## Mouse sciatic nerve axoplasm proteins binding an arginine-glycine-rich nucleolin peptide

Nucleolin's C-terminal glycine/arginine-rich (GAR) domain contains repeated RGG motifs that help determine where the protein goes in the cell and what it binds. In this experiment, a biotinylated RGG-containing peptide bait was used to capture proteins from axoplasm extracted from mouse sciatic nerves. The captured proteins were compared with those captured by a matched control peptide.

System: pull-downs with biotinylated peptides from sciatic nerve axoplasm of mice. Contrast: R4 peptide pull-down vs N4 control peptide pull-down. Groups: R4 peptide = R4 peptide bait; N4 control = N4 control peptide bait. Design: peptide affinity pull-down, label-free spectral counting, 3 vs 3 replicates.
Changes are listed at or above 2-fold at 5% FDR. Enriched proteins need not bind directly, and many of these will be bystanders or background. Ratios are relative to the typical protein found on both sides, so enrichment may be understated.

Of 1811 proteins compared, 128 were enriched.

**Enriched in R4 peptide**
Eprs1 Bifunctional glutamate/proline--tRNA ligase | 31×, 3/3 agree
Ubr4 E3 ubiquitin-protein ligase UBR4 | 28×, 3/3 agree
Usp15 Ubiquitin carboxyl-terminal hydrolase 15 | 22×, 3/3 agree
Myh10 Myosin-10 | 20×, 3/3 agree
Tnks1bp1 182 kDa tankyrase-1-binding protein | 20×, 3/3 agree
Myh14 Myosin-14 | 18×, 3/3 agree
Uso1 General vesicular transport factor p115 | 18×, 3/3 agree
Eml1 Echinoderm microtubule-associated protein-like 1 | 16×, 3/3 agree
Rnf14 E3 ubiquitin-protein ligase RNF14 | 14×, 3/3 agree
Arih1 E3 ubiquitin-protein ligase ARIH1 | 14×, 3/3 agree
Myh9 Myosin-9 | 14×, 3/3 agree
Kpna4 Importin subunit alpha-3 | 13×, 3/3 agree
Copb2 Coatomer subunit beta' | 12×, 3/3 agree
Mapk8ip3 Mitogen-activated protein kinase 8 interacting protein 3, isoform CRA_a | 12×, 3/3 agree
Sptbn1 Spectrin beta chain, non-erythrocytic 1 | 11×, 3/3 agree
RO60 RNA-binding protein Ro60 | 11×, 3/3 agree
Rab3gap1 Rab3 GTPase-activating protein catalytic subunit | 10×, 3/3 agree
Nid1 Nidogen-1 | 9.9×, 3/3 agree
Psmc5 26S proteasome regulatory subunit 8 | 9.8×, 3/3 agree
Thbs4 Thrombospondin-4 | 9.7×, 3/3 agree
Dctn4 Putative uncharacterized protein | 9.6×, 3/3 agree
Csde1 Putative uncharacterized protein | 9.4×, 3/3 agree
Psmd2 Putative uncharacterized protein | 9.3×, 3/3 agree
Dync1li2 Cytoplasmic dynein 1 light intermediate chain 2 | 9.2×, 3/3 agree
Actr1a Alpha-centractin | 8.7×, 3/3 agree
Cops3 COP9 signalosome complex subunit 3 | 8.7×, 3/3 agree
Sptan1 Spectrin alpha chain, non-erythrocytic 1 | 8.4×, 3/3 agree
Psmc3 Putative uncharacterized protein | 8.3×, 3/3 agree
Strn3 Striatin-3 | 8.2×, 3/3 agree
Ppp6r3 Serine/threonine-protein phosphatase 6 regulatory subunit 3 | 7.8×, 3/3 agree
Arhgef10 Rho guanine nucleotide exchange factor 10 | 7.6×, 3/3 agree
Dctn1 Dynactin subunit 1 | 7.6×, 3/3 agree
Usp9x Ubiquitin carboxyl-terminal hydrolase 9X | 6.7×, 3/3 agree
Hsp90b1 Endoplasmin | 5.7×, 3/3 agree
Cops4 COP9 signalosome complex subunit 4 | 5.7×, 3/3 agree
Dctn2 Dynactin 2 | 5.4×, 3/3 agree
Utrn Protein Utrn | 5.3×, 3/3 agree
Camk2d Calcium/calmodulin-dependent protein kinase type II subunit delta | 4.3×, 3/3 agree
Kif21a Putative uncharacterized protein | 3.8×, 3/3 agree

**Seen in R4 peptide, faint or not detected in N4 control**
Nes Nestin | 3/3 replicates
Dync1i2 Cytoplasmic dynein 1 intermediate chain 2 | 3/3 replicates
Zzef1 Zinc finger ZZ-type and EF-hand domain-containing protein 1 | 3/3 replicates
Copa Putative uncharacterized protein | 3/3 replicates
Birc6 Dual E2 ubiquitin-conjugating enzyme/E3 ubiquitin-protein ligase BIRC6 | 3/3 replicates
Rars1 Arginine--tRNA ligase, cytoplasmic | 3/3 replicates
Copb1 Coatomer subunit beta | 3/3 replicates
Nek9 MKIAA1995 protein | 3/3 replicates
Strn Striatin | 3/3 replicates
Aldh1l1 Cytosolic 10-formyltetrahydrofolate dehydrogenase | 3/3 replicates
Map3k4 Mitogen-activated protein kinase kinase kinase 4 | 3/3 replicates
Cad Multifunctional protein CAD | 3/3 replicates
Ank2 Ankyrin-2 | 3/3 replicates
Qars1 Glutamine--tRNA ligase | 3/3 replicates
Actr1b Beta-centractin | 3/3 replicates
Hectd1 E3 ubiquitin-protein ligase HECTD1 | 3/3 replicates
Psmd1 26S proteasome non-ATPase regulatory subunit 1 | 3/3 replicates
Iars1 Isoleucine--tRNA ligase, cytoplasmic | 3/3 replicates
Cspg4 Chondroitin sulfate proteoglycan 4 | 3/3 replicates
Nrdc Nardilysin | 3/3 replicates
Lars Leucyl-tRNA synthetase | 3/3 replicates
Hdac6 Putative uncharacterized protein | 3/3 replicates
Ppp6r1 Serine/threonine-protein phosphatase 6 regulatory subunit 1 | 3/3 replicates
Brap BRCA1-associated protein | 3/3 replicates
Htt Huntingtin | 3/3 replicates
Sptb Spectrin beta 1 | 3/3 replicates
Mars1 Methionine--tRNA ligase, cytoplasmic | 3/3 replicates
Srgap3 SLIT-ROBO Rho GTPase-activating protein 3 | 3/3 replicates
Git1 ARF GTPase-activating protein GIT1 | 3/3 replicates
Arcn1 Coatomer subunit delta | 3/3 replicates
Strip1 Striatin-interacting protein 1 | 3/3 replicates
Kpna3 Importin subunit alpha-4 | 3/3 replicates
Psmc2 26S proteasome regulatory subunit 7 | 3/3 replicates
Actr10 Actin-related protein 10 | 3/3 replicates
Nckap1 Nck-associated protein 1 | 3/3 replicates
Huwe1 E3 ubiquitin-protein ligase HUWE1 | 3/3 replicates
Usp47 Ubiquitin carboxyl-terminal hydrolase 47 | 3/3 replicates
Cttnbp2nl CTTNBP2 N-terminal-like protein | 3/3 replicates
Mob4 Putative uncharacterized protein | 3/3 replicates
Dync1li1 Dynein cytoplasmic 1 light intermediate chain 1 | 3/3 replicates
Aimp1 Aminoacyl tRNA synthase complex-interacting multifunctional protein 1 | 3/3 replicates
Hspg2 Basement membrane-specific heparan sulfate proteoglycan core protein | 3/3 replicates
Dync1i1 Cytoplasmic dynein 1 intermediate chain 1 | 3/3 replicates
Aebp1 Adipocyte enhancer-binding protein 1 | 3/3 replicates
Psmd12 Putative uncharacterized protein | 3/3 replicates
FAM120A Constitutive coactivator of PPAR-gamma-like protein 1 | 3/3 replicates
Strn4 Striatin-4 | 3/3 replicates
Rab3gap2 Rab3 GTPase-activating protein non-catalytic subunit | 3/3 replicates
Psmd3 26S proteasome non-ATPase regulatory subunit 3 | 3/3 replicates
Washc2 WASH complex subunit 2 | 3/3 replicates
Flii Protein flightless-1 homolog | 3/3 replicates
Nsfl1c Nsfl1c protein | 3/3 replicates
Myo18a Unconventional myosin-XVIIIa | 3/3 replicates
Ddb1 DNA damage-binding protein 1 | 3/3 replicates
Psmd6 26S proteasome non-ATPase regulatory subunit 6 | 3/3 replicates
Ppm1e Protein phosphatase 1E | 3/3 replicates
Gys1 Glycogen [starch] synthase, muscle | 3/3 replicates
Babam2 BRISC and BRCA1-A complex member 2 | 3/3 replicates
Ankrd44 Serine/threonine-protein phosphatase 6 regulatory ankyrin repeat subunit B | 3/3 replicates
Gphn Gephyrin | 3/3 replicates
Washc5 WASH complex subunit 5 | 3/3 replicates
Phactr2 Protein Phactr2 | 3/3 replicates
Faf1 FAS-associated factor 1 | 3/3 replicates
Ubr3 E3 ubiquitin-protein ligase UBR3 | 3/3 replicates
Tmod1 Tropomodulin-1 | 3/3 replicates
Gps1 COP9 signalosome complex subunit 1 | 3/3 replicates
Psmc1 26S proteasome regulatory subunit 4 | 3/3 replicates
Psmd11 MCG19050, isoform CRA_d | 3/3 replicates
Wdr81 WD repeat-containing protein 81 | 3/3 replicates
Ppfibp1 Putative uncharacterized protein | 3/3 replicates
Xrcc5 X-ray repair cross-complementing protein 5 | 3/3 replicates
Lpin1 Putative uncharacterized protein | 3/3 replicates
Srgap2 SLIT-ROBO Rho GTPase-activating protein 2 | 3/3 replicates
Dctn3 Dynactin subunit 3 | 3/3 replicates
Kifap3 Kinesin-associated protein 3 | 3/3 replicates
Ate1 Arginyl-tRNA--protein transferase 1 | 3/3 replicates
Cops6 COP9 signalosome complex subunit 6 | 3/3 replicates
Vcpip1 MKIAA1850 protein | 3/3 replicates
Psmd13 26S proteasome non-ATPase regulatory subunit 13 | 3/3 replicates
Hnrnpll Heterogeneous nuclear ribonucleoprotein L-like | 3/3 replicates
Necab1 N-terminal EF-hand calcium-binding protein 1 | 3/3 replicates
Fkbp15 FK506-binding protein 15 | 3/3 replicates
Kars Lysine--tRNA ligase | 3/3 replicates
Usp25 Ubiquitin carboxyl-terminal hydrolase 25 | 3/3 replicates
Psmb5 Proteasome subunit beta type-5 | 3/3 replicates
Cask Cask protein | 3/3 replicates
Eml4 Echinoderm microtubule-associated protein-like 4 | 3/3 replicates
Erc1 ELKS/Rab6-interacting/CAST family member 1 | 3/3 replicates
Nf1 Neurofibromin | 3/3 replicates

Components of the dynein–dynactin motor (Dync1i2, Dync1li2, Dctn4, alpha-centractin) are enriched, together with non-muscle myosin II heavy chains (Myh9, Myh10, Myh14) and spectrins. Several E3 ubiquitin ligases and related enzymes (Ubr4, Huwe1, Arih1, Rnf14, Usp15) are also captured. Extracellular matrix proteins such as nidogen-1 and thrombospondin-4 probably come from nerve connective tissue rather than from axons.